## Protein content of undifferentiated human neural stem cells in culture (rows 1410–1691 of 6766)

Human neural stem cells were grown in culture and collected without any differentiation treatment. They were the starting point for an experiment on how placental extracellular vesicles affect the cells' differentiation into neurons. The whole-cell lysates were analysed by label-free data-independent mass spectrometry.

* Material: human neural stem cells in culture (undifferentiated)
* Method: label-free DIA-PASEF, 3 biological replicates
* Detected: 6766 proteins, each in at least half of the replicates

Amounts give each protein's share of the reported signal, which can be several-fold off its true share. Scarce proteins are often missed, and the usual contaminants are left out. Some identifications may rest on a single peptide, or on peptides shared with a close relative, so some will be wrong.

Gene	Protein id	Protein	Share (ppm)
EXOSC7	Q15024	Exosome complex component RRP42	100
EIF2B1	Q14232	Translation initiation factor eIF2B subunit alpha	100
ATXN2L	Q8WWM7	Ataxin-2-like protein	100
ITGA5	P08648	Integrin alpha-5	100
SELENOH	Q8IZQ5	Selenoprotein H	100
COPS4	Q9BT78	COP9 signalosome complex subunit 4	100
TP53I3	Q53FA7	Quinone oxidoreductase PIG3	100
ZC3H15	Q8WU90	Zinc finger CCCH domain-containing protein 15	100
LSM8	O95777	U6 snRNA-associated Sm-like protein LSm8	100
CKMT1A	P12532	Creatine kinase U-type, mitochondrial	100
WDR18	Q9BV38	WD repeat-containing protein 18	100
EXOC5	O00471	Exocyst complex component 5	100
PLOD1	Q02809	Procollagen-lysine,2-oxoglutarate 5-dioxygenase 1	100
SHROOM3	Q8TF72	Protein Shroom3	100
RRP9	O43818	U3 small nucleolar RNA-interacting protein 2	100
DNAJC11	Q9NVH1	DnaJ homolog subfamily C member 11	100
LAMB1	P07942	Laminin subunit beta-1	100
NDUFA10	O95299	NADH dehydrogenase [ubiquinone] 1 alpha subcomplex subunit 10, mitochondrial	100
MRPL58	Q14197	Large ribosomal subunit protein mL62	100
HDLBP	Q00341	Vigilin	100
CPSF1	Q10570	Cleavage and polyadenylation specificity factor subunit 1	100
DDX24	Q9GZR7	ATP-dependent RNA helicase DDX24	100
TUBAL3	A6NHL2	Tubulin alpha chain-like 3	100
NPLOC4	Q8TAT6	Nuclear protein localization protein 4 homolog	100
CFAP20	Q9Y6A4	Cilia- and flagella-associated protein 20	100
TBCD	Q9BTW9	Tubulin-specific chaperone D	100
PYM1	Q9BRP8	Partner of Y14 and mago	100
SUCLA2	Q9P2R7	Succinate--CoA ligase [ADP-forming] subunit beta, mitochondrial	100
COPS2	P61201	COP9 signalosome complex subunit 2	100
CHLSN	Q9BRJ6	Protein cholesin	100
RBM3	P98179	RNA-binding protein 3	100
TM9SF4	Q92544	Transmembrane 9 superfamily member 4	100
NAGK	Q9UJ70	N-acetyl-D-glucosamine kinase	100
ECI2	O75521	Enoyl-CoA delta isomerase 2	100
HNRNPLL	Q8WVV9	Heterogeneous nuclear ribonucleoprotein L-like	100
PDXP	Q96GD0	Chronophin	100
PDCD10	Q9BUL8	Programmed cell death protein 10	100
GBF1	Q92538	Golgi-specific brefeldin A-resistance guanine nucleotide exchange factor 1	100
ARID1A	O14497	AT-rich interactive domain-containing protein 1A	100
H2AC20/H2AC18	Q16777	Histone H2A type 2-C	100
MACF1	Q9UPN3	Microtubule-actin cross-linking factor 1, isoforms 1/2/3/4/5	100
PRPF31	Q8WWY3	U4/U6 small nuclear ribonucleoprotein Prp31	100
RPL28	P46779	Large ribosomal subunit protein eL28	100
TM7SF2	O76062	Delta(14)-sterol reductase TM7SF2	100
GFPT1	Q06210	Glutamine--fructose-6-phosphate aminotransferase [isomerizing] 1	100
CENPV	Q7Z7K6	Centromere protein V	100
COPS3	Q9UNS2	COP9 signalosome complex subunit 3	100
SCD5	Q86SK9	Stearoyl-CoA desaturase 5	100
KIF5C	O60282	Kinesin heavy chain isoform 5C	100
DRG1	Q9Y295	Developmentally-regulated GTP-binding protein 1	100
SRP54	P61011	Signal recognition particle subunit SRP54	100
AASDHPPT	Q9NRN7	L-aminoadipate-semialdehyde dehydrogenase-phosphopantetheinyl transferase	100
ATXN7L3B	Q96GX2	Ataxin-7-like protein 3B	100
HDAC1	Q13547	Histone deacetylase 1	100
CDK2	P24941	Cyclin-dependent kinase 2	100
RAB9A	P51151	Ras-related protein Rab-9A	100
GMFB	P60983	Glia maturation factor beta	100
NEDD8	Q15843	Ubiquitin-like protein NEDD8	100
CCDC134	Q9H6E4	Coiled-coil domain-containing protein 134	100
ANXA7	P20073	Annexin A7	99
PELP1	Q8IZL8	Proline-, glutamic acid- and leucine-rich protein 1	99
ZNF326	Q5BKZ1	DBIRD complex subunit ZNF326	99
KYAT3	Q6YP21	Kynurenine--oxoglutarate transaminase 3	99
AP1S2	P56377	AP-1 complex subunit sigma-2	99
PFDN5	Q99471	Prefoldin subunit 5	99
RRBP1	Q9P2E9	Ribosome-binding protein 1	99
GNAQ	P50148	Guanine nucleotide-binding protein G(q) subunit alpha	99
EIF2A	Q9BY44	Eukaryotic translation initiation factor 2A	99
RPL8	P62917	Large ribosomal subunit protein uL2	99
MRPL17	Q9NRX2	Large ribosomal subunit protein bL17m	99
COPG2	Q9UBF2	Coatomer subunit gamma-2	99
PRCP	P42785	Lysosomal Pro-X carboxypeptidase	99
POLR2L	P62875	DNA-directed RNA polymerases I, II, and III subunit RPABC5	99
QDPR	P09417	Dihydropteridine reductase	99
RAD21	O60216	Double-strand-break repair protein rad21 homolog	99
EI24	O14681	Etoposide-induced protein 2.4 homolog	99
IKBIP	Q70UQ0	Inhibitor of nuclear factor kappa-B kinase-interacting protein	99
CAP2	P40123	Adenylyl cyclase-associated protein 2	99
PNMA2	Q9UL42	Paraneoplastic antigen Ma2	99
UBAP2L	Q14157	Ubiquitin-associated protein 2-like	99
MYDGF	Q969H8	Myeloid-derived growth factor	99
GAMT	Q14353	Guanidinoacetate N-methyltransferase	98
AIP	O00170	AH receptor-interacting protein	98
OXSR1	O95747	Serine/threonine-protein kinase OSR1	98
PRKACA	P17612	cAMP-dependent protein kinase catalytic subunit alpha	98
ATAD1	Q8NBU5	Outer mitochondrial transmembrane helix translocase	98
NDUFAF2	Q8N183	NADH dehydrogenase [ubiquinone] 1 alpha subcomplex assembly factor 2	98
TRA2A	Q13595	Transformer-2 protein homolog alpha	98
ADSL	P30566	Adenylosuccinate lyase	98
IK	Q13123	Protein Red	98
TOMM70	O94826	Mitochondrial import receptor subunit TOM70	98
XRN2	Q9H0D6	5'-3' exoribonuclease 2	98
DENR	O43583	Density-regulated protein	98
SMNDC1	O75940	Survival of motor neuron-related-splicing factor 30	98
AP3B1	O00203	AP-3 complex subunit beta-1	97
CTNNBL1	Q8WYA6	Beta-catenin-like protein 1	97
VKORC1	Q9BQB6	Vitamin K epoxide reductase complex subunit 1	97
HGS	O14964	Hepatocyte growth factor-regulated tyrosine kinase substrate	97
BACC1	Q8IXM2	BPTF-associated chromatin complex component 1	97
SEC24C	P53992	Protein transport protein Sec24C	97
NUP50	Q9UKX7	Nuclear pore complex protein Nup50	97
SMC2	O95347	Structural maintenance of chromosomes protein 2	97
RNPEP	Q9H4A4	Aminopeptidase B	97
THOC2	Q8NI27	THO complex subunit 2	97
MRPS7	Q9Y2R9	Small ribosomal subunit protein uS7m	97
SEC23IP	Q9Y6Y8	SEC23-interacting protein	97
PARVA	Q9NVD7	Alpha-parvin	96
GGH	Q92820	Gamma-glutamyl hydrolase	96
DCTPP1	Q9H773	dCTP pyrophosphatase 1	96
ATP6V0D1	P61421	V-type proton ATPase subunit d 1	96
ACAD9	Q9H845	Complex I assembly factor ACAD9, mitochondrial	96
APEH	P13798	Acylamino-acid-releasing enzyme	96
ARPC5L	Q9BPX5	Actin-related protein 2/3 complex subunit 5-like protein	96
GPHN	Q9NQX3	Gephyrin	96
TRIP4	Q15650	Activating signal cointegrator 1	96
RAB13	P51153	Ras-related protein Rab-13	96
DCAKD	Q8WVC6	Dephospho-CoA kinase domain-containing protein	96
TXNL4A	P83876	Thioredoxin-like protein 4A	96
NCAM1	P13591	Neural cell adhesion molecule 1	95
NUP98	P52948	Nuclear pore complex protein Nup98-Nup96	95
CFDP1	Q9UEE9	Craniofacial development protein 1	95
CZIB	Q9NWV4	CXXC motif containing zinc binding protein	95
GDF3	Q9NR23	Growth/differentiation factor 3	95
IMPA1	P29218	Inositol monophosphatase 1	95
RMDN3	Q96TC7	Regulator of microtubule dynamics protein 3	95
SARM1	Q6SZW1	NAD(+) hydrolase SARM1	95
RTF1	Q92541	RNA polymerase-associated protein RTF1 homolog	95
AGPS	O00116	Alkyldihydroxyacetonephosphate synthase, peroxisomal	95
PYCR2	Q96C36	Pyrroline-5-carboxylate reductase 2	95
PPIH	O43447	Peptidyl-prolyl cis-trans isomerase H	95
CCDC6	Q16204	Coiled-coil domain-containing protein 6	95
COA3	Q9Y2R0	Cytochrome c oxidase assembly factor 3 homolog, mitochondrial	95
LNPK	Q9C0E8	Endoplasmic reticulum junction formation protein lunapark	95
NDUFA9	Q16795	NADH dehydrogenase [ubiquinone] 1 alpha subcomplex subunit 9, mitochondrial	95
THUMPD1	Q9NXG2	THUMP domain-containing protein 1	95
GLRX	P35754	Glutaredoxin-1	95
PRPF4	O43172	U4/U6 small nuclear ribonucleoprotein Prp4	95
LIN28A	Q9H9Z2	Protein lin-28 homolog A	94
DAP3	P51398	Small ribosomal subunit protein mS29	94
MORF4L1	Q9UBU8	Mortality factor 4-like protein 1	94
MAP2K1	Q02750	Dual specificity mitogen-activated protein kinase kinase 1	94
SDHB	P21912	Succinate dehydrogenase [ubiquinone] iron-sulfur subunit, mitochondrial	94
NDUFV2	P19404	NADH dehydrogenase [ubiquinone] flavoprotein 2, mitochondrial	94
PGRMC2	O15173	Membrane-associated progesterone receptor component 2	94
SLC25A22	Q9H936	Mitochondrial glutamate carrier 1	94
BIN1	O00499	Myc box-dependent-interacting protein 1	94
MTREX	P42285	Exosome RNA helicase MTR4	94
PDS5A	Q29RF7	Sister chromatid cohesion protein PDS5 homolog A	94
RAD23A	P54725	UV excision repair protein RAD23 homolog A	94
BRD3	Q15059	Bromodomain-containing protein 3	93
NOLC1	Q14978	Nucleolar and coiled-body phosphoprotein 1	93
NCAPD2	Q15021	Condensin complex subunit 1	93
AMPD2	Q01433	AMP deaminase 2	93
SCFD1	Q8WVM8	Sec1 family domain-containing protein 1	93
SLC25A11	Q02978	Mitochondrial 2-oxoglutarate/malate carrier protein	93
SLIRP	Q9GZT3	SRA stem-loop-interacting RNA-binding protein, mitochondrial	93
G3BP2	Q9UN86	Ras GTPase-activating protein-binding protein 2	93
HUWE1	Q7Z6Z7	E3 ubiquitin-protein ligase HUWE1	93
NCLN	Q969V3	BOS complex subunit NCLN	93
PYCR1	P32322	Pyrroline-5-carboxylate reductase 1, mitochondrial	93
ATP6V1E1	P36543	V-type proton ATPase subunit E 1	93
SPAG7	O75391	Sperm-associated antigen 7	93
AP2A1	O95782	AP-2 complex subunit alpha-1	93
FZD7	O75084	Frizzled-7	93
TUSC3	Q13454	Dolichyl-diphosphooligosaccharide--protein glycosyltransferase subunit TUSC3	93
ALDH3A2	P51648	Aldehyde dehydrogenase family 3 member A2	92
EPB41	P11171	Protein 4.1	92
MTX1	Q13505	Metaxin-1	92
GCN1	Q92616	Stalled ribosome sensor GCN1	92
DNAJC9	Q8WXX5	DnaJ homolog subfamily C member 9	92
DCTN6	O00399	Dynactin subunit 6	92
NUDCD1	Q96RS6	NudC domain-containing protein 1	92
MECR	Q9BV79	Enoyl-[acyl-carrier-protein] reductase, mitochondrial	92
NUP54	Q7Z3B4	Nucleoporin p54	92
OGDH	Q02218	2-oxoglutarate dehydrogenase complex component E1	92
NAA10	P41227	N-alpha-acetyltransferase 10	92
DBNL	Q9UJU6	Drebrin-like protein	92
MRTO4	Q9UKD2	mRNA turnover protein 4 homolog	92
SLC12A2	P55011	Solute carrier family 12 member 2	92
RBM5	P52756	RNA-binding protein 5	92
PRKAR2A	P13861	cAMP-dependent protein kinase type II-alpha regulatory subunit	91
TIMM8B	Q9Y5J9	Mitochondrial import inner membrane translocase subunit Tim8 B	91
AFDN	P55196	Afadin	91
MRPS16	Q9Y3D3	Small ribosomal subunit protein bS16m	91
AFG3L2	Q9Y4W6	Mitochondrial inner membrane m-AAA protease component AFG3L2	91
NDUFAF3	Q9BU61	NADH dehydrogenase [ubiquinone] 1 alpha subcomplex assembly factor 3	91
NUP133	Q8WUM0	Nuclear pore complex protein Nup133	91
SCRIB	Q14160	Protein scribble homolog	91
PLCG1	P19174	1-phosphatidylinositol 4,5-bisphosphate phosphodiesterase gamma-1	91
PGP	A6NDG6	Glycerol-3-phosphate phosphatase	91
VWA8	A3KMH1	von Willebrand factor A domain-containing protein 8	91
PHF6	Q8IWS0	PHD finger protein 6	91
GNPDA1	P46926	Glucosamine-6-phosphate deaminase 1	90
ZNF638	Q14966	Zinc finger protein 638	90
MRPL1	Q9BYD6	Large ribosomal subunit protein uL1m	90
YME1L1	Q96TA2	ATP-dependent zinc metalloprotease YME1L1	90
C11orf68	Q9H3H3	UPF0696 protein C11orf68	90
COL6A3	P12111	Collagen alpha-3(VI) chain	90
ERO1A	Q96HE7	ERO1-like protein alpha	90
TLE3	Q04726	Transducin-like enhancer protein 3	90
AGO1	Q9UL18	Protein argonaute-1	90
UBE2L3	P68036	Ubiquitin-conjugating enzyme E2 L3	90
SRRM1	Q8IYB3	Serine/arginine repetitive matrix protein 1	90
PFDN4	Q9NQP4	Prefoldin subunit 4	90
DNAJA3	Q96EY1	DnaJ homolog subfamily A member 3, mitochondrial	89
ISOC1	Q96CN7	Isochorismatase domain-containing protein 1	89
STK26	Q9P289	Serine/threonine-protein kinase 26	89
EXOSC4	Q9NPD3	Exosome complex component RRP41	89
LIPA	P38571	Lysosomal acid lipase/cholesteryl ester hydrolase	89
UFL1	O94874	E3 UFM1-protein ligase 1	89
KIF2A	O00139	Kinesin-like protein KIF2A	89
MYG1	Q9HB07	MYG1 exonuclease	89
SEPTIN8	Q92599	Septin-8	89
EHMT2	Q96KQ7	Histone-lysine N-methyltransferase EHMT2	89
CLPP	Q16740	ATP-dependent Clp protease proteolytic subunit, mitochondrial	89
PPIG	Q13427	Peptidyl-prolyl cis-trans isomerase G	89
ARFGAP2	Q8N6H7	ADP-ribosylation factor GTPase-activating protein 2	89
GRSF1	Q12849	G-rich sequence factor 1	89
ADPGK	Q9BRR6	ADP-dependent glucokinase	88
BROX	Q5VW32	BRO1 domain-containing protein BROX	88
XPO5	Q9HAV4	Exportin-5	88
NUP160	Q12769	Nuclear pore complex protein Nup160	88
LUC7L	Q9NQ29	Putative RNA-binding protein Luc7-like 1	88
ZFR	Q96KR1	Zinc finger RNA-binding protein	88
IST1	P53990	IST1 homolog	88
DCTN4	Q9UJW0	Dynactin subunit 4	88
FHL1	Q13642	Four and a half LIM domains protein 1	88
UBE2T	Q9NPD8	Ubiquitin-conjugating enzyme E2 T	88
FKBP5	Q13451	Peptidyl-prolyl cis-trans isomerase FKBP5	88
CHERP	Q8IWX8	Calcium homeostasis endoplasmic reticulum protein	88
BAG3	O95817	BAG family molecular chaperone regulator 3	87
IVD	P26440	Isovaleryl-CoA dehydrogenase, mitochondrial	87
LUC7L3	O95232	Luc7-like protein 3	87
NIFK	Q9BYG3	MKI67 FHA domain-interacting nucleolar phosphoprotein	87
CDC123	O75794	Translation initiation factor eIF2 assembly protein	87
PRRC2C	Q9Y520	Protein PRRC2C	87
PLAA	Q9Y263	Phospholipase A-2-activating protein	87
PAF1	Q8N7H5	RNA polymerase II-associated factor 1 homolog	87
NIPSNAP2	O75323	Protein NipSnap homolog 2	87
ADK	P55263	Adenosine kinase	87
PREP	P48147	Prolyl endopeptidase	86
SF3B5	Q9BWJ5	Splicing factor 3B subunit 5	86
PIN4	Q9Y237	Peptidyl-prolyl cis-trans isomerase NIMA-interacting 4	86
ARL2	P36404	ADP-ribosylation factor-like protein 2	86
TIMM44	O43615	Mitochondrial import inner membrane translocase subunit TIM44	86
HDGFL2	Q7Z4V5	Hepatoma-derived growth factor-related protein 2	86
GYG1	P46976	Glycogenin-1	86
USP39	Q53GS9	Ubiquitin carboxyl-terminal hydrolase 39	86
VAPB	O95292	Vesicle-associated membrane protein-associated protein B/C	86
STAT1	P42224	Signal transducer and activator of transcription 1-alpha/beta	86
HSDL2	Q6YN16	Hydroxysteroid dehydrogenase-like protein 2	86
RBM26	Q5T8P6	RNA-binding protein 26	86
MRPS28	Q9Y2Q9	Small ribosomal subunit protein bS1m	86
WBP11	Q9Y2W2	WW domain-binding protein 11	86
TOMM20	Q15388	Mitochondrial import receptor subunit TOM20 homolog	85
CHAMP1	Q96JM3	Chromosome alignment-maintaining phosphoprotein 1	85
PMPCA	Q10713	Mitochondrial-processing peptidase subunit alpha	85
ARL2BP	Q9Y2Y0	ADP-ribosylation factor-like protein 2-binding protein	85
NDUFS8	O00217	NADH dehydrogenase [ubiquinone] iron-sulfur protein 8, mitochondrial	85
CDV3	Q9UKY7	Protein CDV3 homolog	85
CHMP3	Q9Y3E7	Charged multivesicular body protein 3	85
PLBD2	Q8NHP8	Putative phospholipase B-like 2	85
EDC4	Q6P2E9	Enhancer of mRNA-decapping protein 4	85
ERGIC1	Q969X5	Endoplasmic reticulum-Golgi intermediate compartment protein 1	85
PTPN11	Q06124	Tyrosine-protein phosphatase non-receptor type 11	85
TSPAN18	Q96SJ8	Tetraspanin-18	85
CDK9	P50750	Cyclin-dependent kinase 9	85
NOC2L	Q9Y3T9	Nucleolar complex protein 2 homolog	85
GSK3B	P49841	Glycogen synthase kinase-3 beta	85
GTF3C2	Q8WUA4	General transcription factor 3C polypeptide 2	85
PRPSAP2	O60256	Phosphoribosyl pyrophosphate synthase-associated protein 2	84
NUP85	Q9BW27	Nuclear pore complex protein Nup85	84
RDH11	Q8TC12	Retinol dehydrogenase 11	84
EHD4	Q9H223	EH domain-containing protein 4	84
PPP5C	P53041	Serine/threonine-protein phosphatase 5	84
RFC4	P35249	Replication factor C subunit 4	84
COMMD9	Q9P000	COMM domain-containing protein 9	84
RAVER1	Q8IY67	Ribonucleoprotein PTB-binding 1	84
MAGED4	Q96JG8	Melanoma-associated antigen D4	84
PDE12	Q6L8Q7	2',5'-phosphodiesterase 12	84
POGZ	Q7Z3K3	Pogo transposable element with ZNF domain	84
CARM1	Q86X55	Histone-arginine methyltransferase CARM1	84